# SH2 domain-containing adapter protein B (Shb), Mus musculus [Q6PD21]

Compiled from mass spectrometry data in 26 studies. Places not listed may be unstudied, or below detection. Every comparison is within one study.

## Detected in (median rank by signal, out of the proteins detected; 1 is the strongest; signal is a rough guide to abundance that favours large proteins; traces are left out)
- MII oocytes	no. 2800 of 5200 (2 studies)
- late 2-cell embryo	no. 2800 of 5200 (2 studies)
- late 1-cell embryo	no. 2900 of 5200 (2 studies, 2800 to 3000)
- kidney tubules	no. 3300 of 6600 (1 study)
- Hepa 1-6 cells	no. 2900 of 4500 (1 study)
- adipose tissue	no. 3600 of 6500 (1 study)
- pancreatic cancer cells	no. 3800 of 7100 (1 study)
- striatum	no. 4300 of 6500 (2 studies, 3500 to 5100)
- kidney	no. 5200 of 8600 (2 studies, 4500 to 5900)
- muscle stem cells	no. 4700 of 6900 (1 study)
- podocytes	no. 4900 of 7400 (1 study)
- liver	no. 5100 of 7600 (4 studies, 3900 to 6000)
- embryonic fibroblasts	no. 5700 of 9000 (1 study)
- cortical neurons	no. 5700 of 8600 (1 study)
- brain	no. 6800 of 11000 (1 study)
- glomeruli	no. 6800 of 9700 (1 study)

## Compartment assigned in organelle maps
- actin-binding proteins	cortical neurons, primary neurons

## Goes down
- 6-AN/Cys@ZIF-8 (24 h) vs untreated — mouse Hepa1-6 hepatoma cells — 1.8-fold (n=4)
- IFN-γ activation vs resting — phagosomes isolated from RAW264.7 mouse macrophages — 3.8-fold (n=3)

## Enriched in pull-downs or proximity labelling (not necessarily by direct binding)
- PSD95 intrabody-TurboID vs control TurboID, wild-type mice, 1 month — biotinylated proteins captured from hippocampal CA1 pyramidal neurons of mice — 2.6-fold (n=4)
- PSD95 intrabody-TurboID vs control TurboID, AppNL-G-F mice, 1 month — biotinylated proteins captured from hippocampal CA1 pyramidal neurons of mice — 2.9-fold (n=4)
- PSD95 intrabody-TurboID vs control TurboID, wild-type mice, 6 months — biotinylated proteins captured from hippocampal CA1 pyramidal neurons of mice — 3.1-fold (n=4)
- PSD95 intrabody-TurboID vs control TurboID, AppNL-G-F mice, 6 months — biotinylated proteins captured from hippocampal CA1 pyramidal neurons of mice — 2.6-fold (n=4)

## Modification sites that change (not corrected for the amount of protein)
- S18 phosphorylation (Q6PD21): 32 °C vs 37 °C, both in 350 mOsm/l medium — quiescent primary lung fibroblasts from mice, grown to confluence in culture — 1.6-fold higher (n=2)
- S18 phosphorylation (Q6PD21): Fgfr2 lacking exon 18 fused to Bicc1 vs full-length Fgfr2 fused to Bicc1 — mouse NMuMG mammary epithelial cells stably expressing the indicated construct — 2-fold higher (n=3)
- S191 phosphorylation (Q6PD21): high KCl (56 mM, 5 min) vs low KCl (5.6 mM, 5 min) — cultured hippocampal neurons from mouse embryos (DIV21) — 1.7-fold higher (n=4)
- S208 phosphorylation (Q6PD21): HBSS starvation (1 h) vs fed DMEM, in ULK1-re-expressing cells — ULK1/ULK2 double knockout mouse embryonic fibroblasts — 1.6-fold lower (n=5)
- S304 phosphorylation (Q6PD21): long-acting glucagon analogue vs vehicle, chow diet — liver of mice — 2.7-fold higher (n=4)
- Y113 phosphotyrosine (Q6PD21): Fgfr2 lacking exon 18 vs full-length Fgfr2 — mouse NMuMG mammary epithelial cells stably expressing the indicated construct — 2.4-fold lower (n=3)
- Y240 phosphorylation (Q6PD21): Fgfr2 lacking exon 18 overexpression vs GFP — mouse NMuMG mammary epithelial cells stably expressing the indicated construct — 1.7-fold higher (n=4)
- Y240 phosphorylation (Q6PD21): Fgfr2 lacking exon 18 fused to Bicc1 vs full-length Fgfr2 fused to Bicc1 — mouse NMuMG mammary epithelial cells stably expressing the indicated construct — 2-fold higher (n=3)
- Y240 phosphotyrosine (Q6PD21): Fgfr2 lacking exon 18 vs full-length Fgfr2 — mouse NMuMG mammary epithelial cells stably expressing the indicated construct — 5.1-fold lower (n=3)
- Y291 phosphotyrosine (Q6PD21): Fgfr2 lacking exon 18 vs full-length Fgfr2 — mouse NMuMG mammary epithelial cells stably expressing the indicated construct — 5.4-fold lower (n=3)
- Y330 phosphotyrosine (Q6PD21): Fgfr2 lacking exon 18 vs full-length Fgfr2 — mouse NMuMG mammary epithelial cells stably expressing the indicated construct — 6.6-fold lower (n=3)
- Y8 phosphotyrosine (Q6PD21): Fgfr2 lacking exon 18 vs full-length Fgfr2 — mouse NMuMG mammary epithelial cells stably expressing the indicated construct — 2.1-fold lower (n=3)